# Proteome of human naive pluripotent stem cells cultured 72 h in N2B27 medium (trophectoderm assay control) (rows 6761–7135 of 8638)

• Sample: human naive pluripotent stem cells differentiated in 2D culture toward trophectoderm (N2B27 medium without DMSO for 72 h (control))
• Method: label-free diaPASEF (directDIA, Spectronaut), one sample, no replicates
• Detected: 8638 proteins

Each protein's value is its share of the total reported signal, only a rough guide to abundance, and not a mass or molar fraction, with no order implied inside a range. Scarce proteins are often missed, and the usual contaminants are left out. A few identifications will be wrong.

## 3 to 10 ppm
gene	protein name
A4GALT	Lactosylceramide 4-alpha-galactosyltransferase
AASDH	Beta-alanine-activating enzyme
ABCC5	ATP-binding cassette sub-family C member 5
ABCD4	Lysosomal cobalamin transporter ABCD4
ABHD5	1-acylglycerol-3-phosphate O-acyltransferase ABHD5
ABTB2	Ankyrin repeat and BTB/POZ domain-containing protein 2
ACACB	Acetyl-CoA carboxylase 2
ACHE	Acetylcholinesterase
ACOT11	Acyl-coenzyme A thioesterase 11
ACSS3	Acyl-CoA synthetase short-chain family member 3, mitochondrial
AFG1L	AFG1-like ATPase
AGO3	Protein argonaute-3
AIRIM	AFG2-interacting ribosome maturation factor
AKIRIN2	Akirin-2
AKT3	RAC-gamma serine/threonine-protein kinase
ANKRD13C	Ankyrin repeat domain-containing protein 13C
ANKRD46	Ankyrin repeat domain-containing protein 46
ANKRD50	Ankyrin repeat domain-containing protein 50
ANO9	Anoctamin-9
ANTKMT	Adenine nucleotide translocase lysine N-methyltransferase
ANTXR1	Anthrax toxin receptor 1
AOX1	Aldehyde oxidase
AP1S2	AP-1 complex subunit sigma-2
AP4B1	AP-4 complex subunit beta-1
AP5Z1	AP-5 complex subunit zeta-1
APOBEC3G	DNA dC->dU-editing enzyme APOBEC-3G
ARB2A	Cotranscriptional regulator ARB2A
ARF1	ADP-ribosylation factor 1
ARHGAP29	Rho GTPase-activating protein 29
ARMC5	Armadillo repeat-containing protein 5
ARRDC1	Arrestin domain-containing protein 1
ASB3	Ankyrin repeat and SOCS box protein 3
ATAT1	Alpha-tubulin N-acetyltransferase 1
ATP12A	Potassium-transporting ATPase alpha chain 2
ATP5PF	ATP synthase peripheral stalk subunit F6, mitochondrial
ATP7B	Copper-transporting ATPase 2
ATXN1L	Ataxin-1-like
ATXN7L3	Ataxin-7-like protein 3
BACH1	Transcription regulator protein BACH1
BAHD1	Bromo adjacent homology domain-containing 1 protein
BCAT2	Branched-chain-amino-acid aminotransferase, mitochondrial
BDP1	Transcription factor TFIIIB component B'' homolog
BLOC1S2	Biogenesis of lysosome-related organelles complex 1 subunit 2
BLTP3B	Bridge-like lipid transfer protein family member 3B
BMPR1A	Bone morphogenetic protein receptor type-1A
BORCS5	BLOC-1-related complex subunit 5
BSPRY	B box and SPRY domain-containing protein
BTBD8	BTB/POZ domain-containing protein 8
C9orf85	Uncharacterized protein C9orf85
CA14	Carbonic anhydrase 14
CAMKMT	Calmodulin-lysine N-methyltransferase
CASP2	Caspase-2
CBX4	E3 SUMO-protein ligase CBX4
CCDC28A	Coiled-coil domain-containing protein 28A
CCDC61	Centrosomal protein CCDC61
CCDC77	Coiled-coil domain-containing protein 77
CCDC85B	Coiled-coil domain-containing protein 85B
CCNE1	G1/S-specific cyclin-E1
CCNYL1	Cyclin-Y-like protein 1
CD53	Leukocyte surface antigen CD53
CDC25A	M-phase inducer phosphatase 1
CDC42EP2	Cdc42 effector protein 2
CDCA7	Cell division cycle-associated protein 7
CEP104	Centrosomal protein of 104 kDa
CEP41	Centrosomal protein of 41 kDa
CEP63	Centrosomal protein of 63 kDa
CEP95	Centrosomal protein of 95 kDa
CHPF2	Chondroitin sulfate glucuronyltransferase
CIZ1	Cip1-interacting zinc finger protein
CKAP2L	Cytoskeleton-associated protein 2-like
CLK1	Dual specificity protein kinase CLK1
CLN3	Battenin
COL4A1	Collagen alpha-1(IV) chain
COQ3	Ubiquinone biosynthesis O-methyltransferase, mitochondrial
COX11	Cytochrome c oxidase assembly protein COX11, mitochondrial
COX14	Cytochrome c oxidase assembly protein COX14
CREG1	Protein CREG1
CRIPTO/CRIPTO3	Protein Cripto
CRYBG1	Beta/gamma crystallin domain-containing protein 1
CSNK1G1	Casein kinase I isoform gamma-1
CST3	Cystatin-C
CXXC5	CXXC-type zinc finger protein 5
DBF4	Protein DBF4 homolog A
DCBLD2	Discoidin, CUB and LCCL domain-containing protein 2
DDHD2	Triacylglycerol hydrolase DDHD2
DENND2B	DENN domain-containing protein 2B
DENND6A	Protein DENND6A
DEPDC7	DEP domain-containing protein 7
DESI2	Deubiquitinase DESI2
DGKE	Diacylglycerol kinase epsilon
DHX32	Putative pre-mRNA-splicing factor ATP-dependent RNA helicase DHX32
DIABLO	Diablo IAP-binding mitochondrial protein
DMAC1	Distal membrane-arm assembly complex protein 1
DNAJB5	DnaJ homolog subfamily B member 5
DNAJC30	DnaJ homolog subfamily C member 30, mitochondrial
DPF1	Zinc finger protein neuro-d4
DPP8	Dipeptidyl peptidase 8
DUSP4	Dual specificity protein phosphatase 4
DUSP5	Dual specificity protein phosphatase 5
DXO	Decapping and exoribonuclease protein
DZIP3	E3 ubiquitin-protein ligase DZIP3
E2F6	Transcription factor E2F6
EPC1	Enhancer of polycomb homolog 1
ERCC1	DNA excision repair protein ERCC-1
ETNK1	Ethanolamine kinase 1
EXT1	Exostosin-1
F2RL1	Proteinase-activated receptor 2
FAT1	Protocadherin Fat 1
FBLL1	RNA 2'-O-methyltransferase FBLL1
FBXO46	F-box only protein 46
FERRY3	Ferry endosomal RAB5 effector complex subunit 3
FGD1	FYVE, RhoGEF and PH domain-containing protein 1
FGFR1	Fibroblast growth factor receptor 1
FGFR4	Fibroblast growth factor receptor 4
FOXD3	Forkhead box protein D3
FOXO3	Forkhead box protein O3
FOXP4	Forkhead box protein P4
FRAT2	GSK-3-binding protein FRAT2
FRK	Tyrosine-protein kinase FRK
FRMD8	FERM domain-containing protein 8
GALC	Galactocerebrosidase
GATA3	Trans-acting T-cell-specific transcription factor GATA-3
GEN1	Flap endonuclease GEN homolog 1
GGT7	Glutathione hydrolase 7
GIPC2	PDZ domain-containing protein GIPC2
GKAP1	G kinase-anchoring protein 1
GLMP	Glycosylated lysosomal membrane protein
GLS2	Glutaminase liver isoform, mitochondrial
GNA12	Guanine nucleotide-binding protein subunit alpha-12
GNG10	Guanine nucleotide-binding protein G(I)/G(S)/G(O) subunit gamma-10
GPBP1L1	Vasculin-like protein 1
GPC3	Glypican-3
GPR108	Protein GPR108
GPR180	Integral membrane protein GPR180
GSDME	Gasdermin-E
GTPBP3	5-taurinomethyluridine-[tRNA] synthase subunit GTPB3, mitochondrial
GULP1	PTB domain-containing engulfment adapter protein 1
HACE1	E3 ubiquitin-protein ligase HACE1
HASPIN	Serine/threonine-protein kinase haspin
HERC1	Probable E3 ubiquitin-protein ligase HERC1
HERVK_113	Endogenous retrovirus group K member 113 Rec protein
HID1	Protein HID1
HIGD2A	HIG1 domain family member 2A, mitochondrial
HMBOX1	Homeobox-containing protein 1
HMGXB4	HMG domain-containing protein 4
IQCB1	IQ calmodulin-binding motif-containing protein 1
JADE3	Protein Jade-3
JMJD8	JmjC domain-containing protein 8
KANK2	KN motif and ankyrin repeat domain-containing protein 2
KBTBD7	Kelch repeat and BTB domain-containing protein 7
KCT2	Keratinocyte-associated transmembrane protein 2
KCTD2	BTB/POZ domain-containing protein KCTD2
KCTD6	BTB/POZ domain-containing protein KCTD6
KDF1	Keratinocyte differentiation factor 1
KDM5A	Lysine-specific demethylase 5A
KDM8	Bifunctional peptidase and arginyl-hydroxylase JMJD5
KLF13	Krueppel-like factor 13
KLHDC3	Kelch domain-containing protein 3
KLHL20	Kelch-like protein 20
KPTN	KICSTOR complex protein kaptin
KREMEN2	Kremen protein 2
KRIT1	Krev interaction trapped protein 1
KYAT1	Kynurenine--oxoglutarate transaminase 1
L3HYPDH	Trans-3-hydroxy-L-proline dehydratase
LATS1	Serine/threonine-protein kinase LATS1
LCMT2	tRNA wybutosine-synthesizing protein 4
LDAF1	Lipid droplet assembly factor 1
LGR4	Leucine-rich repeat-containing G-protein coupled receptor 4
LIN37	Protein lin-37 homolog
LNPEP	Leucyl-cystinyl aminopeptidase
LRP8	Low-density lipoprotein receptor-related protein 8
LSM11	U7 snRNA-associated Sm-like protein LSm11
LYSMD1	LysM and putative peptidoglycan-binding domain-containing protein 1
MAP3K3	Mitogen-activated protein kinase kinase kinase 3
MAPKAPK3	MAP kinase-activated protein kinase 3
MAPRE3	Microtubule-associated protein RP/EB family member 3
MDM2	E3 ubiquitin-protein ligase Mdm2
MED11	Mediator of RNA polymerase II transcription subunit 11
MED13	Mediator of RNA polymerase II transcription subunit 13
METTL25	Probable methyltransferase-like protein 25
MGAT4B	Alpha-1,3-mannosyl-glycoprotein 4-beta-N-acetylglucosaminyltransferase B
MIGA1	Mitoguardin 1
MITD1	MIT domain-containing protein 1
MIXL1	Homeobox protein MIXL1
MLF1	Myeloid leukemia factor 1
MLH3	DNA mismatch repair protein Mlh3
MLKL	Mixed lineage kinase domain-like protein
MNT	Max-binding protein MNT
MOCS2	Molybdopterin synthase catalytic subunit
MPDZ	Multiple PDZ domain protein
MPP1	55 kDa erythrocyte membrane protein
MRGPRF	Mas-related G-protein coupled receptor member F
MRPL52	Large ribosomal subunit protein mL52
MSL1	Male-specific lethal 1 homolog
MSL2	E3 ubiquitin-protein ligase MSL2
MSR1	Macrophage scavenger receptor types I and II
MTFMT	Methionyl-tRNA formyltransferase, mitochondrial
MTG2	Mitochondrial ribosome-associated GTPase 2
MTUS1	Microtubule-associated tumor suppressor 1
MYCBP2	E3 ubiquitin-protein ligase MYCBP2
MYCN	N-myc proto-oncogene protein
MYORG	Myogenesis-regulating glycosidase
MZT2B	Mitotic-spindle organizing protein 2B
N4BP1	NEDD4-binding protein 1
NADK2	NAD kinase 2, mitochondrial
NBR1	Next to BRCA1 gene 1 protein
NDUFB8	NADH dehydrogenase [ubiquinone] 1 beta subcomplex subunit 8, mitochondrial
NEK4	Serine/threonine-protein kinase Nek4
NET1	Neuroepithelial cell-transforming gene 1 protein
NLRP4	NACHT, LRR and PYD domains-containing protein 4
NMRAL1	NmrA-like family domain-containing protein 1
NOTCH2	Neurogenic locus notch homolog protein 2
NPRL3	GATOR1 complex protein NPRL3
NR2C2	Nuclear receptor subfamily 2 group C member 2
NTAN1	Protein N-terminal asparagine amidohydrolase
NUDT14	Uridine diphosphate glucose pyrophosphatase NUDT14
NUDT8	Mitochondrial coenzyme A diphosphatase NUDT8
ODC1	Ornithine decarboxylase
OLFM2	Noelin-2
OMA1	Metalloendopeptidase OMA1, mitochondrial
ORMDL3	ORM1-like protein 3
OVOL1	Putative transcription factor Ovo-like 1
PACC1	Proton-activated chloride channel
PARD3B	Partitioning defective 3 homolog B
PCGF1	Polycomb group RING finger protein 1
PDZD8	PDZ domain-containing protein 8
PFDN4	Prefoldin subunit 4
PGPEP1	Pyroglutamyl-peptidase 1
PHAF1	Phagosome assembly factor 1
PIGH	Phosphatidylinositol N-acetylglucosaminyltransferase subunit H
PIP4P2	Type 2 phosphatidylinositol 4,5-bisphosphate 4-phosphatase
PKD2	Polycystin-2
PLA2G6	85/88 kDa calcium-independent phospholipase A2
PLAAT3	Phospholipase A and acyltransferase 3
PLCE1	1-phosphatidylinositol 4,5-bisphosphate phosphodiesterase epsilon-1
PLCXD1	PI-PLC X domain-containing protein 1
PLEKHM2	Pleckstrin homology domain-containing family M member 2
POLM	DNA-directed DNA/RNA polymerase mu
POLR3H	DNA-directed RNA polymerase III subunit RPC8
POMC	Pro-opiomelanocortin
POMGNT1	Protein O-linked-mannose beta-1,2-N-acetylglucosaminyltransferase 1
POT1	Protection of telomeres protein 1
PPP1R12C	Protein phosphatase 1 regulatory subunit 12C
PPP1R13B	Apoptosis-stimulating of p53 protein 1
PPP1R2	Protein phosphatase inhibitor 2
PPTC7	Protein phosphatase PTC7 homolog
PRDM2	PR domain zinc finger protein 2
PRKY	Putative serine/threonine-protein kinase PRKY
PRNP	Major prion protein
PRUNE2	Protein prune homolog 2
PTCD2	Pentatricopeptide repeat-containing protein 2, mitochondrial
PTPRJ	Receptor-type tyrosine-protein phosphatase eta
PXMP2	Peroxisomal membrane protein 2
PYGO2	Pygopus homolog 2
PYROXD1	Pyridine nucleotide-disulfide oxidoreductase domain-containing protein 1
RAB20	Ras-related protein Rab-20
RAB32	Ras-related protein Rab-32
RAB3IP	Rab-3A-interacting protein
RAC2	Ras-related C3 botulinum toxin substrate 2
RC3H2	Roquin-2
RETREG2	Reticulophagy regulator 2
RFX5	DNA-binding protein RFX5
RIN2	Ras and Rab interactor 2
RIPK2	Receptor-interacting serine/threonine-protein kinase 2
RLIM	E3 ubiquitin-protein ligase RLIM
RNASEH2C	Ribonuclease H2 subunit C
RNF115	E3 ubiquitin-protein ligase RNF115
RPL22L1	Ribosomal protein eL22-like
RPUSD1	RNA pseudouridylate synthase domain-containing protein 1
RTN4IP1	NAD(P)H oxidoreductase RTN4IP1, mitochondrial
RTTN	Rotatin
SCAPER	S phase cyclin A-associated protein in the endoplasmic reticulum
SCLY	Selenocysteine lyase
SDCCAG8	Serologically defined colon cancer antigen 8
SDHAF3	Succinate dehydrogenase assembly factor 3, mitochondrial
SENP6	Sentrin-specific protease 6
SEPTIN5	Septin-5
SESN1	Sestrin-1
SFRP2	Secreted frizzled-related protein 2
SFXN4	Sideroflexin-4
SGO1	Shugoshin 1
SGPP1	Sphingosine-1-phosphate phosphatase 1
SGTA	Small glutamine-rich tetratricopeptide repeat-containing protein alpha
SH2B1	SH2B adapter protein 1
SH3BP5L	SH3 domain-binding protein 5-like
SH3D21	SH3 domain-containing protein 21
SH3RF1	E3 ubiquitin-protein ligase SH3RF1
SHQ1	Protein SHQ1 homolog
SIAE	Sialate O-acetylesterase
SIPA1L3	Signal-induced proliferation-associated 1-like protein 3
SLC25A38	Mitochondrial glycine transporter
SLC35E1	Solute carrier family 35 member E1
SLC35F2	Solute carrier family 35 member F2
SLC38A1	Sodium-coupled neutral amino acid symporter 1
SLC38A10	Solute carrier family 38 member 10
SLC49A4	Solute carrier family 49 member 4
SLC6A8	Sodium- and chloride-dependent creatine transporter 1
SLC6A9	Sodium- and chloride-dependent glycine transporter 1
SLC7A6	Y+L amino acid transporter 2
SLCO2A1	Solute carrier organic anion transporter family member 2A1
SLCO4C1	Solute carrier organic anion transporter family member 4C1
SLFN13	Schlafen family member 13
SMCR8	Guanine nucleotide exchange protein SMCR8
SOS1	Son of sevenless homolog 1
SPATS2L	SPATS2-like protein
SPG11	Spatacsin
SPTBN2	Spectrin beta chain, non-erythrocytic 2
SRGAP1	SLIT-ROBO Rho GTPase-activating protein 1
SRSF12	Serine/arginine-rich splicing factor 12
SSH1	Protein phosphatase Slingshot homolog 1
ST3GAL2	CMP-N-acetylneuraminate-beta-galactosamide-alpha-2,3-sialyltransferase 2
STIL	SCL-interrupting locus protein
STK32C	Serine/threonine-protein kinase 32C
STX10	Syntaxin-10
STXBP5	Syntaxin-binding protein 5
SUFU	Suppressor of fused homolog
SUOX	Sulfite oxidase, mitochondrial
SYT1	Synaptotagmin-1
TAF1A	TATA box-binding protein-associated factor RNA polymerase I subunit A
TAPBP	Tapasin
TBC1D1	TBC1 domain family member 1
TCTN3	Tectonic-3
TENM3	Teneurin-3
TENT5B	Terminal nucleotidyltransferase 5B
TESK2	Dual specificity testis-specific protein kinase 2
TIMM10	Mitochondrial import inner membrane translocase subunit Tim10
TIPIN	TIMELESS-interacting protein
TMCC3	Transmembrane and coiled-coil domain protein 3
TMED8	Protein TMED8
TMEM161A	Transmembrane protein 161A
TMEM184C	Transmembrane protein 184C
TMEM63B	Mechanosensitive cation channel TMEM63B
TMEM65	Transmembrane protein 65
TOP1MT	DNA topoisomerase I, mitochondrial
TP53I11	Tumor protein p53-inducible protein 11
TPD52L1	Tumor protein D53
TRIM37	E3 ubiquitin-protein ligase TRIM37
TRIM38	E3 ubiquitin-protein ligase TRIM38
TRIO	Triple functional domain protein
TSKU	Tsukushi
TSR2	Pre-rRNA-processing protein TSR2 homolog
TSTD2	Thiosulfate sulfurtransferase/rhodanese-like domain-containing protein 2
TTC7B	Tetratricopeptide repeat protein 7B
TXNL4B	Thioredoxin-like protein 4B
UBE2J2	Ubiquitin-conjugating enzyme E2 J2
UPRT	Uracil phosphoribosyltransferase homolog
UQCC3	Ubiquinol-cytochrome-c reductase complex assembly factor 3
USP38	Ubiquitin carboxyl-terminal hydrolase 38
USP43	Ubiquitin carboxyl-terminal hydrolase 43
VAMP5	Vesicle-associated membrane protein 5
VWA1	von Willebrand factor A domain-containing protein 1
WWC3	Protein WWC3
YIPF1	Protein YIPF1
ZBTB1	Zinc finger and BTB domain-containing protein 1
ZBTB3	Zinc finger and BTB domain-containing protein 3
ZDBF2	DBF4-type zinc finger-containing protein 2
ZDHHC13	Palmitoyltransferase ZDHHC13
ZDHHC3	Palmitoyltransferase ZDHHC3
ZDHHC7	Palmitoyltransferase ZDHHC7
ZFTRAF1	Zinc finger TRAF-type-containing protein 1
ZNF317	Zinc finger protein 317
ZNF397	Zinc finger protein 397
ZNF490	Zinc finger protein 490
ZNF511	Zinc finger protein 511
ZNF516	Zinc finger protein 516
ZNF600	Zinc finger protein 600
ZNF691	Zinc finger protein 691
ZNF709	Zinc finger protein 709
ZNF737	Zinc finger protein 737
ZNF761	Zinc finger protein 761
ZNF770	Zinc finger protein 770
ZNF8	Zinc finger protein 8
ZNF92	Zinc finger protein 92
ZSCAN25	Zinc finger and SCAN domain-containing protein 25
ZSWIM7	Zinc finger SWIM domain-containing protein 7